Sus scrofa RPLP0 (Large ribosomal subunit protein uL10)

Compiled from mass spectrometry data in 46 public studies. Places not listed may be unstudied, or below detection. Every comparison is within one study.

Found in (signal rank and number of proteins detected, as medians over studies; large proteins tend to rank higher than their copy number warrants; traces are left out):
- muscle satellite cells: no. 42 of 2700 (1 study)
- pancreatic ductal organoids: no. 77 of 8300 (1 study)
- pancreas: no. 77 of 6500 (2 studies, 66 to 88)
- IPEC-J2 cells: no. 49 of 2000 (1 study)
- IPEC-J2 cells (Sus scrofa with Salmonella enterica): no. 54 of 2100 (1 study)
- WSL cells: no. 83 of 3000 (1 study)
- ileum: no. 88 of 3300 (1 study)
- cecum: no. 100 of 3500 (1 study)
- monocyte-derived macrophages: no. 25 of 170 (1 study)
- monocyte-derived macrophages (Sus scrofa with Suid alphaherpesvirus 1): no. 29 of 200 (1 study)
- duodenum: no. 120 of 3500 (1 study)
- pituitary gland: no. 180 of 6400 (1 study)
- jejunum: no. 140 of 3500 (1 study)
- stomach fundus: no. 110 of 2400 (1 study)
- proximal colon: no. 150 of 3500 (1 study)
- jejunum (Sus scrofa domesticus with Porcine epidemic diarrhea virus): no. 98 of 1300 (1 study)
- monocyte-derived macrophages (Sus scrofa with African swine fever virus): no. 47 of 270 (1 study)
- distal colon: no. 160 of 3200 (1 study)
- airway leukocytes: no. 150 of 2400 (1 study)
- small intestine submucosa: no. 110 of 1300 (1 study)
- jejunum: no. 120 of 1300 (1 study)
- adenohypophysis: no. 210 of 2600 (1 study)
- lung: no. 270 of 4200 (2 studies, 210 to 330)
- longissimus dorsi muscle: no. 300 of 5100 (1 study)
- breast: no. 230 of 2200 (1 study)
- mandibular alveolar bone: no. 100 of 400 (1 study)
- stomach pylorus: no. 290 of 3000 (1 study)
- articular cartilage: no. 120 of 520 (1 study)
- artery: no. 250 of 2100 (1 study)
- liver: no. 340 of 3700 (2 studies, 240 to 450)
- granulosa cells: no. 350 of 3700 (2 studies, 280 to 420)
- lung: no. 390 of 4600 (1 study)
- maxillary alveolar bone: no. 130 of 430 (1 study)
- lung lower lobe: no. 360 of 3200 (1 study)
- lung upper lobe: no. 360 of 2900 (1 study)
- skeletal muscle (upper arm): no. 280 of 1600 (1 study)
- bladder urothelium: no. 160 of 490 (1 study)
- anterior pituitary cells: no. 570 of 6400 (1 study)
- skeletal muscle: no. 340 of 2100 (3 studies, 330 to 440)
- vocal fold: no. 300 of 1600 (1 study)
- skeletal muscle (thigh): no. 320 of 1700 (1 study)
- oocytes: no. 330 of 1700 (1 study)
- endometrium: no. 740 of 5100 (1 study)
- glomerulus: no. 390 of 1400 (1 study)
- liver: no. 410 of 1500 (1 study)
- kidney: no. 620 of 3300 (1 study)
- cerebral cortex: no. 740 of 4600 (1 study)
- heart: no. 420 of 1400 (1 study)
- caudate nucleus: no. 820 of 5100 (1 study)
- triceps brachii muscle: no. 380 of 950 (1 study)
- biceps femoris muscle: no. 370 of 910 (1 study)
- heart left ventricle: no. 690 of 2400 (2 studies, 520 to 850)
- heart: no. 610 of 1700 (3 studies, 320 to 710)
- retina: no. 360 of 610 (1 study)
- fermented sausage (Sus scrofa with Lactococcus lactis): no. 970 of 1900 (1 study)
- sperm: no. 1000 of 1800 (1 study)

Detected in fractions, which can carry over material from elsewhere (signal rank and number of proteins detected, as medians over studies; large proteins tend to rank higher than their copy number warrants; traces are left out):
- liver, microsomes: no. 66 of 1600 (1 study)
- small intestine, extracellular matrix: no. 99 of 700 (1 study)
- stomach, extracellular matrix: no. 91 of 560 (1 study)
- artery, decellularized extracellular matrix: no. 200 of 2400 (1 study)
- liver, microsomes: no. 170 of 1800 (1 study)
- small intestine, decellularized extracellular matrix: no. 190 of 730 (1 study)
- gastric parietal cells, tubulovesicles: no. 500 of 2400 (1 study)
- gastric parietal cells, stimulation-associated vesicles: no. 520 of 2400 (1 study)

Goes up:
- liver microsomes of Göttingen minipigs | postnatal day 3 vs adult | 1.8x (n=4)

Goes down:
- longissimus dorsi muscle of large-body Lijiang pigs | 6 months vs 0 months old, large-body Lijiang pigs | 1.7x (n=3)

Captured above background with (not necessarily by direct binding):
- anti-GFP pull-downs from porcine WSL cells | pI73R-GFP pull-down vs GFP alone, non-infected cells | 2.2x (n=3)